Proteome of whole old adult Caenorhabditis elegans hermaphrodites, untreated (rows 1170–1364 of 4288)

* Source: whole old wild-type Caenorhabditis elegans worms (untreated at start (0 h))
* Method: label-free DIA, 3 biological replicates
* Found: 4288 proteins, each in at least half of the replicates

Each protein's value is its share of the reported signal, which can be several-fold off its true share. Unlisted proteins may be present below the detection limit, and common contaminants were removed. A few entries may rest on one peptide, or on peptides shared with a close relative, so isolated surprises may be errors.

{"gene": "ruvb-2", "description": "RuvB-like 2", "share (ppm)": 110, "detected_in": "3/3"}
{"gene": "CELE_T04G9.7", "description": "DUF148 domain-containing protein", "share (ppm)": 110, "detected_in": "3/3"}
{"gene": "ruvb-1", "description": "RuvB-like 1", "share (ppm)": 110, "detected_in": "3/3"}
{"gene": "CELE_Y39G8B.1", "description": "NADP-dependent oxidoreductase domain-containing protein", "share (ppm)": 110, "detected_in": "3/3"}
{"gene": "nduf-9", "description": "NADH dehydrogenase [ubiquinone] 1 alpha subcomplex subunit 9, mitochondrial", "share (ppm)": 110, "detected_in": "3/3"}
{"gene": "C02B10.3", "description": "EGF-like domain-containing protein C02B10.3", "share (ppm)": 110, "detected_in": "3/3"}
{"gene": "asna-1", "description": "ATPase asna-1", "share (ppm)": 110, "detected_in": "3/3"}
{"gene": "alh-12", "description": "Aldehyde dehydrogenase domain-containing protein", "share (ppm)": 110, "detected_in": "3/3"}
{"gene": "cyn-6", "description": "Peptidyl-prolyl cis-trans isomerase 6", "share (ppm)": 110, "detected_in": "3/3"}
{"gene": "gln-6", "description": "glutamine synthetase", "share (ppm)": 110, "detected_in": "3/3"}
{"gene": "CELE_D1086.1", "description": "T20D4.11-like domain-containing protein", "share (ppm)": 110, "detected_in": "3/3"}
{"gene": "lbp-5", "description": "Fatty acid-binding protein homolog 5", "share (ppm)": 110, "detected_in": "3/3"}
{"gene": "yop-1", "description": "Receptor expression-enhancing protein", "share (ppm)": 110, "detected_in": "3/3"}
{"gene": "pgam-5", "description": "Serine/threonine-protein phosphatase Pgam5, mitochondrial", "share (ppm)": 110, "detected_in": "3/3"}
{"gene": "CELE_Y73E7A.1", "description": "Coiled-coil domain-containing protein", "share (ppm)": 110, "detected_in": "3/3"}
{"gene": "nex-2", "description": "Annexin", "share (ppm)": 110, "detected_in": "3/3"}
{"gene": "F54A3.5", "description": "MICOS complex subunit Mic10", "share (ppm)": 110, "detected_in": "3/3"}
{"gene": "CELE_F49C12.12", "description": "Ribonuclease kappa", "share (ppm)": 110, "detected_in": "3/3"}
{"gene": "CELE_F17E9.4", "description": "TransThyretin-Related family domain", "share (ppm)": 110, "detected_in": "3/3"}
{"gene": "C46G7.2", "description": "Uncharacterized protein", "share (ppm)": 110, "detected_in": "3/3"}
{"gene": "dhs-19", "description": "DeHydrogenases, Short chain", "share (ppm)": 110, "detected_in": "3/3"}
{"gene": "CELE_Y53F4B.18", "description": "Amidase domain-containing protein", "share (ppm)": 110, "detected_in": "3/3"}
{"gene": "dhgd-1", "description": "D-2-hydroxyglutarate dehydrogenase, mitochondrial", "share (ppm)": 110, "detected_in": "3/3"}
{"gene": "asfl-1", "description": "Probable histone chaperone asf-1-like protein", "share (ppm)": 110, "detected_in": "3/3"}
{"gene": "acs-13", "description": "Long-chain-fatty-acid--CoA ligase", "share (ppm)": 110, "detected_in": "3/3"}
{"gene": "F56F10.1", "description": "Putative serine protease F56F10.1", "share (ppm)": 110, "detected_in": "3/3"}
{"gene": "pinn-1", "description": "Peptidyl-prolyl cis-trans isomerase", "share (ppm)": 110, "detected_in": "3/3"}
{"gene": "rpl-36A", "description": "Large ribosomal subunit protein eL42", "share (ppm)": 110, "detected_in": "3/3"}
{"gene": "ilys-5", "description": "lysozyme", "share (ppm)": 110, "detected_in": "3/3"}
{"gene": "twk-18", "description": "TWiK family of potassium channels protein 18", "share (ppm)": 110, "detected_in": "3/3"}
{"gene": "CELE_Y53G8AR.6", "description": "SAP domain-containing protein", "share (ppm)": 110, "detected_in": "3/3"}
{"gene": "rars-1", "description": "Probable arginine--tRNA ligase, cytoplasmic", "share (ppm)": 110, "detected_in": "3/3"}
{"gene": "msra-1", "description": "peptide-methionine (S)-S-oxide reductase", "share (ppm)": 110, "detected_in": "3/3"}
{"gene": "gspd-1", "description": "Glucose-6-phosphate 1-dehydrogenase", "share (ppm)": 110, "detected_in": "3/3"}
{"gene": "gpdh-3", "description": "Probable glycerol-3-phosphate dehydrogenase, mitochondrial", "share (ppm)": 110, "detected_in": "3/3"}
{"gene": "ntfc-1", "description": "Cytosolic purine 5'-nucleotidase", "share (ppm)": 110, "detected_in": "3/3"}
{"gene": "arl-8", "description": "ADP-ribosylation factor-like protein 8B", "share (ppm)": 110, "detected_in": "3/3"}
{"gene": "copb-1", "description": "Coatomer subunit beta", "share (ppm)": 110, "detected_in": "3/3"}
{"gene": "eif-2A", "description": "Eukaryotic translation initiation factor 2A", "share (ppm)": 110, "detected_in": "3/3"}
{"gene": "abce-1", "description": "ABC transporter, class E", "share (ppm)": 110, "detected_in": "3/3"}
{"gene": "uaf-1", "description": "Splicing factor U2AF 65 kDa subunit", "share (ppm)": 110, "detected_in": "3/3"}
{"gene": "CELE_F48E8.3", "description": "fumarate reductase (NADH)", "share (ppm)": 110, "detected_in": "3/3"}
{"gene": "gas-1", "description": "Probable NADH dehydrogenase [ubiquinone] iron-sulfur protein 2, mitochondrial", "share (ppm)": 110, "detected_in": "3/3"}
{"gene": "uggt-1", "description": "UDP-Glucose Glycoprotein glucosylTransferase", "share (ppm)": 110, "detected_in": "3/3"}
{"gene": "CELE_Y94H6A.10", "description": "Ulp1 protease family, C-terminal catalytic domain containing protein", "share (ppm)": 110, "detected_in": "3/3"}
{"gene": "CELE_H17B01.2", "description": "Collagen alpha-5(IV) chain", "share (ppm)": 110, "detected_in": "3/3"}
{"gene": "cah-3", "description": "Putative carbonic anhydrase 3", "share (ppm)": 110, "detected_in": "3/3"}
{"gene": "CELE_T02D1.8", "description": "DUF4440 domain-containing protein", "share (ppm)": 110, "detected_in": "3/3"}
{"gene": "chp-1", "description": "Cysteine and histidine-rich domain-containing protein 1", "share (ppm)": 110, "detected_in": "3/3"}
{"gene": "dpf-2", "description": "Dipeptidyl peptidase family member 2", "share (ppm)": 110, "detected_in": "3/3"}
{"gene": "prdx-6", "description": "Thioredoxin domain-containing protein", "share (ppm)": 110, "detected_in": "3/3"}
{"gene": "hsp-16.48", "description": "Heat shock protein Hsp-16.48/Hsp-16.49", "share (ppm)": 110, "detected_in": "3/3"}
{"gene": "eif-3.E", "description": "Eukaryotic translation initiation factor 3 subunit E", "share (ppm)": 110, "detected_in": "3/3"}
{"gene": "bckd-1b", "description": "2-oxoisovalerate dehydrogenase subunit beta, mitochondrial", "share (ppm)": 110, "detected_in": "3/3"}
{"gene": "pqn-83", "description": "CX domain-containing protein", "share (ppm)": 110, "detected_in": "3/3"}
{"gene": "CELE_T27E9.2", "description": "Cytochrome b-c1 complex subunit 6", "share (ppm)": 100, "detected_in": "3/3"}
{"gene": "mca-2", "description": "Calcium-transporting ATPase", "share (ppm)": 100, "detected_in": "3/3"}
{"gene": "idhg-1", "description": "Isocitrate dehydrogenase [NAD] subunit, mitochondrial", "share (ppm)": 100, "detected_in": "3/3"}
{"gene": "zyg-9", "description": "Zygote defective protein 9", "share (ppm)": 100, "detected_in": "3/3"}
{"gene": "tln-1", "description": "FERM domain-containing protein", "share (ppm)": 100, "detected_in": "3/3"}
{"gene": "W03F9.1", "description": "Zinc finger protein ZPR1 homolog", "share (ppm)": 100, "detected_in": "3/3"}
{"gene": "heh-1", "description": "Putative protein heh-1", "share (ppm)": 100, "detected_in": "3/3"}
{"gene": "gplb-1", "description": "Glycoprotein hormone subunit beta domain-containing protein", "share (ppm)": 100, "detected_in": "3/3"}
{"gene": "mev-1", "description": "Succinate dehydrogenase cytochrome b560 subunit, mitochondrial", "share (ppm)": 100, "detected_in": "3/3"}
{"gene": "drd-5", "description": "Dietary restriction down regulated", "share (ppm)": 100, "detected_in": "2/3"}
{"gene": "fubl-2", "description": "K Homology domain-containing protein", "share (ppm)": 100, "detected_in": "3/3"}
{"gene": "immt-1", "description": "MICOS complex subunit MIC60-1", "share (ppm)": 100, "detected_in": "3/3"}
{"gene": "glrx-3", "description": "Glutaredoxin 3", "share (ppm)": 100, "detected_in": "3/3"}
{"gene": "cisd-3.2", "description": "Iron-binding zinc finger CDGSH type domain-containing protein", "share (ppm)": 100, "detected_in": "3/3"}
{"gene": "y62h9a.3", "description": "Candidate secreted effector protein", "share (ppm)": 100, "detected_in": "3/3"}
{"gene": "tax-6", "description": "Serine/threonine-protein phosphatase 2B catalytic subunit", "share (ppm)": 100, "detected_in": "3/3"}
{"gene": "ech-5", "description": "Enoyl-CoA hydratase, mitochondrial", "share (ppm)": 100, "detected_in": "3/3"}
{"gene": "nas-37", "description": "Zinc metalloproteinase nas-37", "share (ppm)": 100, "detected_in": "3/3"}
{"gene": "usp-4", "description": "Ubiquitin carboxyl-terminal hydrolase", "share (ppm)": 100, "detected_in": "3/3"}
{"gene": "dcaf-1", "description": "DDB1- and CUL4-associated factor homolog 1", "share (ppm)": 100, "detected_in": "3/3"}
{"gene": "pho-14", "description": "Histidine acid phosphatase", "share (ppm)": 100, "detected_in": "3/3"}
{"gene": "rpl-37A", "description": "Large ribosomal subunit protein eL43", "share (ppm)": 100, "detected_in": "3/3"}
{"gene": "ssp-37", "description": "MSP domain-containing protein", "share (ppm)": 100, "detected_in": "3/3"}
{"gene": "ifg-1", "description": "MIF4G domain-containing protein", "share (ppm)": 100, "detected_in": "3/3"}
{"gene": "lbp-3", "description": "Cytosolic fatty-acid binding proteins domain-containing protein", "share (ppm)": 100, "detected_in": "3/3"}
{"gene": "CELE_M57.2", "description": "Geranylgeranyl transferase type-2 subunit alpha", "share (ppm)": 100, "detected_in": "3/3"}
{"gene": "valv-1", "description": "Cysteine-rich protein 1", "share (ppm)": 100, "detected_in": "3/3"}
{"gene": "famh-136", "description": "FAM161 homolog famh-136", "share (ppm)": 100, "detected_in": "3/3"}
{"gene": "C34C12.8", "description": "GrpE protein homolog, mitochondrial", "share (ppm)": 100, "detected_in": "3/3"}
{"gene": "atln-1", "description": "GB1/RHD3-type G domain-containing protein", "share (ppm)": 100, "detected_in": "3/3"}
{"gene": "CELE_F55H12.4", "description": "DB domain-containing protein", "share (ppm)": 100, "detected_in": "3/3"}
{"gene": "idh-2", "description": "Isocitrate dehydrogenase [NADP]", "share (ppm)": 100, "detected_in": "3/3"}
{"gene": "dbt-1", "description": "Lipoamide acyltransferase component of branched-chain alpha-keto acid dehydrogenase complex, mitochondrial", "share (ppm)": 100, "detected_in": "3/3"}
{"gene": "snb-1", "description": "Synaptobrevin-1", "share (ppm)": 100, "detected_in": "3/3"}
{"gene": "ran-3", "description": "Regulator of chromosome condensation", "share (ppm)": 100, "detected_in": "3/3"}
{"gene": "pfkb-1.1", "description": "6-phosphofructo-2-kinase domain-containing protein", "share (ppm)": 100, "detected_in": "3/3"}
{"gene": "gale-1", "description": "UDP-glucose 4-epimerase", "share (ppm)": 100, "detected_in": "3/3"}
{"gene": "CELE_F20D6.11", "description": "Rieske domain-containing protein", "share (ppm)": 99, "detected_in": "3/3"}
{"gene": "ZK686.3", "description": "Probable dolichyl-diphosphooligosaccharide--protein glycosyltransferase subunit 3", "share (ppm)": 99, "detected_in": "3/3"}
{"gene": "larp-1", "description": "La-related protein 1", "share (ppm)": 99, "detected_in": "3/3"}
{"gene": "csc-1", "description": "Chromosome segregation and cytokinesis defective protein 1", "share (ppm)": 99, "detected_in": "3/3"}
{"gene": "C18B2.3", "description": "Uncharacterized protein", "share (ppm)": 99, "detected_in": "3/3"}
{"gene": "kin-10", "description": "Casein kinase II subunit beta", "share (ppm)": 99, "detected_in": "3/3"}
{"gene": "CELE_F48C1.9", "description": "FIP (Fungus-Induced Protein) Related", "share (ppm)": 98, "detected_in": "2/3"}
{"gene": "ppm-2", "description": "Probable protein phosphatase 2C T23F11.1", "share (ppm)": 98, "detected_in": "3/3"}
{"gene": "CELE_R09H10.5", "description": "EGF-like domain-containing protein", "share (ppm)": 98, "detected_in": "3/3"}
{"gene": "CELE_D2005.4", "description": "TPR_REGION domain-containing protein", "share (ppm)": 98, "detected_in": "3/3"}
{"gene": "ech-4", "description": "Delta(3),Delta(2)-enoyl-CoA isomerase", "share (ppm)": 98, "detected_in": "3/3"}
{"gene": "sec-24.1", "description": "Protein transport protein Sec24C", "share (ppm)": 98, "detected_in": "3/3"}
{"gene": "CELE_VF13D12L.3", "description": "Malate dehydrogenase", "share (ppm)": 98, "detected_in": "3/3"}
{"gene": "ttr-20", "description": "Transthyretin-like family protein", "share (ppm)": 98, "detected_in": "3/3"}
{"gene": "semo-1", "description": "Methanethiol oxidase", "share (ppm)": 98, "detected_in": "3/3"}
{"gene": "pod-1", "description": "Coronin-7", "share (ppm)": 98, "detected_in": "3/3"}
{"gene": "men-1", "description": "Malic enzyme", "share (ppm)": 97, "detected_in": "3/3"}
{"gene": "pycr-4", "description": "Putative pyrroline-5-carboxylate reductase 4", "share (ppm)": 97, "detected_in": "3/3"}
{"gene": "nid-1", "description": "Nidogen", "share (ppm)": 97, "detected_in": "3/3"}
{"gene": "tyms-1", "description": "Thymidylate synthase", "share (ppm)": 97, "detected_in": "3/3"}
{"gene": "eftu-2", "description": "Tr-type G domain-containing protein", "share (ppm)": 97, "detected_in": "3/3"}
{"gene": "ndua-5", "description": "Probable NADH dehydrogenase [ubiquinone] 1 alpha subcomplex subunit 5", "share (ppm)": 97, "detected_in": "3/3"}
{"gene": "nra-4", "description": "Nicotinic receptor-associated protein 4", "share (ppm)": 97, "detected_in": "3/3"}
{"gene": "ztf-7", "description": "Zinc finger protein ztf-7", "share (ppm)": 97, "detected_in": "3/3"}
{"gene": "ZK1307.1", "description": "Uncharacterized protein ZK1307.1", "share (ppm)": 97, "detected_in": "3/3"}
{"gene": "cytb-5.2", "description": "Cytochrome b5 heme-binding domain-containing protein", "share (ppm)": 96, "detected_in": "3/3"}
{"gene": "CELE_ZK1055.7", "description": "Protein F37C4.5", "share (ppm)": 96, "detected_in": "3/3"}
{"gene": "hrpk-1", "description": "Heterogeneous nuclear ribonucleoprotein K homolog", "share (ppm)": 96, "detected_in": "3/3"}
{"gene": "cah-5", "description": "Putative carbonic anhydrase 5", "share (ppm)": 96, "detected_in": "3/3"}
{"gene": "K02D10.1", "description": "Putative NipSnap protein K02D10.1", "share (ppm)": 96, "detected_in": "3/3"}
{"gene": "ctl-2", "description": "Peroxisomal catalase 1", "share (ppm)": 96, "detected_in": "3/3"}
{"gene": "CELE_M28.10", "description": "Flo11 domain-containing protein", "share (ppm)": 96, "detected_in": "3/3"}
{"gene": "twf-2", "description": "Twinfilin", "share (ppm)": 95, "detected_in": "3/3"}
{"gene": "mcm-2", "description": "DNA replication licensing factor MCM2", "share (ppm)": 95, "detected_in": "3/3"}
{"gene": "epn-1", "description": "ENTH domain-containing protein", "share (ppm)": 95, "detected_in": "3/3"}
{"gene": "sup-46", "description": "RRM domain-containing protein", "share (ppm)": 95, "detected_in": "3/3"}
{"gene": "uba-2", "description": "SUMO-activating enzyme subunit uba-2", "share (ppm)": 95, "detected_in": "3/3"}
{"gene": "CELE_T04A8.7", "description": "1,4-alpha-glucan branching enzyme", "share (ppm)": 95, "detected_in": "3/3"}
{"gene": "egl-30", "description": "Guanine nucleotide-binding protein subunit alpha", "share (ppm)": 95, "detected_in": "3/3"}
{"gene": "ttr-30", "description": "TransThyretin-Related family domain", "share (ppm)": 95, "detected_in": "3/3"}
{"gene": "vps-4", "description": "vesicle-fusing ATPase", "share (ppm)": 95, "detected_in": "3/3"}
{"gene": "CELE_Y50D4B.4", "description": "PAW domain-containing protein", "share (ppm)": 94, "detected_in": "3/3"}
{"gene": "dlg-1", "description": "Disks large homolog 1", "share (ppm)": 94, "detected_in": "3/3"}
{"gene": "rpn-12", "description": "26S proteasome non-ATPase regulatory subunit 8", "share (ppm)": 94, "detected_in": "3/3"}
{"gene": "agxt-1", "description": "Alanine--glyoxylate aminotransferase", "share (ppm)": 94, "detected_in": "3/3"}
{"gene": "txl-1", "description": "Thioredoxin-like protein", "share (ppm)": 94, "detected_in": "3/3"}
{"gene": "F54D5.7", "description": "Probable glutaryl-CoA dehydrogenase, mitochondrial", "share (ppm)": 94, "detected_in": "3/3"}
{"gene": "eif-3.L", "description": "Eukaryotic translation initiation factor 3 subunit L", "share (ppm)": 94, "detected_in": "3/3"}
{"gene": "bub-3", "description": "Mitotic checkpoint protein bub-3", "share (ppm)": 94, "detected_in": "3/3"}
{"gene": "nucl-1", "description": "Nucleolin homolog 1", "share (ppm)": 94, "detected_in": "3/3"}
{"gene": "CELE_F35D11.4", "description": "CYTH domain-containing protein", "share (ppm)": 94, "detected_in": "3/3"}
{"gene": "asp-2", "description": "Peptidase A1 domain-containing protein", "share (ppm)": 94, "detected_in": "3/3"}
{"gene": "abcf-1", "description": "ABC transporter domain-containing protein", "share (ppm)": 94, "detected_in": "3/3"}
{"gene": "CELE_T22B7.7", "description": "HotDog ACOT-type domain-containing protein", "share (ppm)": 93, "detected_in": "3/3"}
{"gene": "gcp-2.1", "description": "Glutamate carboxypeptidase 2 homolog", "share (ppm)": 93, "detected_in": "3/3"}
{"gene": "gmap-1", "description": "GM2 Activator Protein family member", "share (ppm)": 93, "detected_in": "3/3"}
{"gene": "clec-186", "description": "C-type lectin domain-containing protein", "share (ppm)": 93, "detected_in": "3/3"}
{"gene": "ifc-1", "description": "Intermediate filament protein ifc-1", "share (ppm)": 93, "detected_in": "3/3"}
{"gene": "CELE_Y69A2AR.28", "description": "PEST proteolytic signal-containing nuclear protein", "share (ppm)": 93, "detected_in": "3/3"}
{"gene": "R09H10.3", "description": "Probable 5-hydroxyisourate hydrolase R09H10.3", "share (ppm)": 93, "detected_in": "3/3"}
{"gene": "ssp-9", "description": "Sperm-specific class P protein 9/11", "share (ppm)": 93, "detected_in": "3/3"}
{"gene": "C41G11.1", "description": "Calcineurin-like phosphoesterase domain-containing protein", "share (ppm)": 92, "detected_in": "3/3"}
{"gene": "tag-196", "description": "Cathepsin F", "share (ppm)": 92, "detected_in": "3/3"}
{"gene": "stt-3", "description": "Dolichyl-diphosphooligosaccharide--protein glycosyltransferase subunit stt-3", "share (ppm)": 92, "detected_in": "3/3"}
{"gene": "mec-17", "description": "Alpha-tubulin N-acetyltransferase 1", "share (ppm)": 92, "detected_in": "3/3"}
{"gene": "unc-112", "description": "Protein unc-112", "share (ppm)": 92, "detected_in": "3/3"}
{"gene": "rpn-5", "description": "PCI domain-containing protein", "share (ppm)": 92, "detected_in": "3/3"}
{"gene": "CELE_W05B5.1", "description": "Uncharacterized protein", "share (ppm)": 92, "detected_in": "3/3"}
{"gene": "cdd-2", "description": "Cytidine deaminase", "share (ppm)": 92, "detected_in": "3/3"}
{"gene": "ndub-2", "description": "Probable NADH dehydrogenase [ubiquinone] 1 beta subcomplex subunit 2, mitochondrial", "share (ppm)": 92, "detected_in": "3/3"}
{"gene": "hrg-14", "description": "MFS domain-containing protein", "share (ppm)": 91, "detected_in": "3/3"}
{"gene": "C01B10.3", "description": "Endonuclease/exonuclease/phosphatase family protein", "share (ppm)": 91, "detected_in": "3/3"}
{"gene": "haly-1", "description": "Histidine ammonia-lyase", "share (ppm)": 91, "detected_in": "3/3"}
{"gene": "snr-1", "description": "Small nuclear ribonucleoprotein Sm D3", "share (ppm)": 91, "detected_in": "3/3"}
{"gene": "znf-207", "description": "BED-type domain-containing protein", "share (ppm)": 91, "detected_in": "3/3"}
{"gene": "snr-7", "description": "Probable small nuclear ribonucleoprotein G", "share (ppm)": 90, "detected_in": "3/3"}
{"gene": "ima-3", "description": "Importin subunit alpha-3", "share (ppm)": 90, "detected_in": "3/3"}
{"gene": "CELE_W06A7.2", "description": "Uncharacterized protein", "share (ppm)": 90, "detected_in": "3/3"}
{"gene": "CELE_Y51H7C.13", "description": "CC domain-containing protein", "share (ppm)": 90, "detected_in": "3/3"}
{"gene": "ddp-1", "description": "Mitochondrial import inner membrane translocase subunit Tim8", "share (ppm)": 90, "detected_in": "3/3"}
{"gene": "istr-1", "description": "IST1 homolog", "share (ppm)": 90, "detected_in": "3/3"}
{"gene": "gst-5", "description": "Probable glutathione S-transferase 5", "share (ppm)": 90, "detected_in": "3/3"}
{"gene": "swsn-3", "description": "HMG box domain-containing protein", "share (ppm)": 89, "detected_in": "3/3"}
{"gene": "ddx-17", "description": "RNA helicase", "share (ppm)": 89, "detected_in": "3/3"}
{"gene": "tomm-40", "description": "Mitochondrial import receptor subunit TOM40 homolog", "share (ppm)": 89, "detected_in": "3/3"}
{"gene": "alh-3", "description": "10-formyltetrahydrofolate dehydrogenase", "share (ppm)": 89, "detected_in": "3/3"}
{"gene": "F10G2.1", "description": "UPF0376 protein F10G2.1", "share (ppm)": 89, "detected_in": "3/3"}
{"gene": "tin-13", "description": "Mitochondrial import inner membrane translocase subunit tim-13", "share (ppm)": 89, "detected_in": "3/3"}
{"gene": "mcm-4", "description": "DNA replication licensing factor mcm-4", "share (ppm)": 89, "detected_in": "3/3"}
{"gene": "csr-1", "description": "Piwi domain-containing protein", "share (ppm)": 89, "detected_in": "3/3"}
{"gene": "egl-4", "description": "cGMP-dependent protein kinase egl-4", "share (ppm)": 89, "detected_in": "3/3"}
{"gene": "rpn-10", "description": "26S proteasome non-ATPase regulatory subunit 4", "share (ppm)": 89, "detected_in": "3/3"}
{"gene": "ostd-1", "description": "Dolichyl-diphosphooligosaccharide--protein glycosyltransferase subunit 2", "share (ppm)": 89, "detected_in": "3/3"}
{"gene": "gfat-2", "description": "glutamine--fructose-6-phosphate transaminase (isomerizing)", "share (ppm)": 89, "detected_in": "3/3"}
{"gene": "pwp-1", "description": "WD_REPEATS_REGION domain-containing protein", "share (ppm)": 88, "detected_in": "3/3"}
{"gene": "ZK673.2", "description": "Probable adenylate kinase isoenzyme ZK673.2", "share (ppm)": 88, "detected_in": "3/3"}
{"gene": "CELE_Y106G6H.14", "description": "Osteoclast-stimulating factor 1", "share (ppm)": 88, "detected_in": "3/3"}
{"gene": "sds-22", "description": "Protein phosphatase 1 regulatory subunit SDS22 homolog", "share (ppm)": 88, "detected_in": "3/3"}
{"gene": "eif-3.D", "description": "Eukaryotic translation initiation factor 3 subunit D", "share (ppm)": 88, "detected_in": "3/3"}
{"gene": "lgc-34", "description": "Neurotransmitter-gated ion-channel ligand-binding domain-containing protein", "share (ppm)": 88, "detected_in": "3/3"}
{"gene": "tiar-1", "description": "Cytotoxic granule-associated RNA binding protein tiar-1", "share (ppm)": 88, "detected_in": "3/3"}
{"gene": "CELE_K11D12.13", "description": "BPTI/Kunitz inhibitor domain-containing protein", "share (ppm)": 88, "detected_in": "3/3"}
{"gene": "ncx-2", "description": "Calx-beta domain-containing protein", "share (ppm)": 88, "detected_in": "3/3"}